Danio rerio lyrm4 – LYR motif-containing protein 4

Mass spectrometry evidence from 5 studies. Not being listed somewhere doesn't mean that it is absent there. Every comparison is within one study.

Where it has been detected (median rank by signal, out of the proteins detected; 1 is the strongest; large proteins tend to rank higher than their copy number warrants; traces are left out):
* ventricle [#2300 of 5000 (1 study)]
* embryo [#2700 of 5700 (2 studies, 1800 to 3700)]
* liver [#2700 of 5200 (1 study)]
* sperm [#2700 of 4700 (1 study)]
* atrium [#3100 of 5300 (1 study)]